# Effect of 150 mM NaCl on proteins secreted by Trichoderma harzianum CBS 226.95 in liquid culture

Trichoderma harzianum CBS 226.95 was grown alone for five days in liquid plant nutrient medium with 150 mM NaCl or with no added salt. Proteins recovered from the filtered media were compared. A 150 mM NaCl dose is a strong salt stress, and in this strain it is associated with increased root colonization of Arabidopsis.

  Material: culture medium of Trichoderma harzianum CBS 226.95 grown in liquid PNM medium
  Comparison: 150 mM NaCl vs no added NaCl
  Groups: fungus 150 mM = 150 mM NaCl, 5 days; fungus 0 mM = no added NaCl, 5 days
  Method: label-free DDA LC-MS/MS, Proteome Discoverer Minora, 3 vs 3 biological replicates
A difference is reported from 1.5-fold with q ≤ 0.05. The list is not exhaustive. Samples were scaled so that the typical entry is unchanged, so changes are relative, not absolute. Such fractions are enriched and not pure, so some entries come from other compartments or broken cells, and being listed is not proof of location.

Of 309 proteins compared, 8 were higher and 6 lower in “fungus 150 mM” than in “fungus 0 mM”.

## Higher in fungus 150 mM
Symbol,Protein name,Fold
M431DRAFT_523955,PBP domain-containing protein,130x
M431DRAFT_99985,Amidohydrolase-related domain-containing protein,100x
M431DRAFT_118476,Uncharacterized protein,41x
M431DRAFT_524626,Uncharacterized protein,24x
M431DRAFT_132526,Phosphatidylglycerol/phosphatidylinositol transfer protein,21x
M431DRAFT_510364,Uncharacterized protein,11x
M431DRAFT_502238,Uncharacterized protein,7.3x
M431DRAFT_497467,Carbohydrate-binding module family 50 protein,4.4x

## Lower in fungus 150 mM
Gene,Description,Fold
M431DRAFT_479664,Glycoside hydrolase family 81 protein,47x
M431DRAFT_529621,Glycoside hydrolase family 18 protein,15x
M431DRAFT_129594,Glycoside hydrolase family 55 protein,9.6x
M431DRAFT_98691,Endo-chitosanase,9.3x
M431DRAFT_96797,DUF1996 domain-containing protein,7x
M431DRAFT_74755,Phospholipase A2,5.5x

Several secreted enzymes that degrade fungal cell-wall polymers were lower with salt: glycoside hydrolases of families 18, 55 and 81 and an endo-chitosanase, together with a phospholipase A2. Half of the proteins that increased are uncharacterized; the others are a PBP domain protein, an amidohydrolase-domain protein, a phosphatidylglycerol/phosphatidylinositol transfer protein and a carbohydrate-binding module family 50 protein.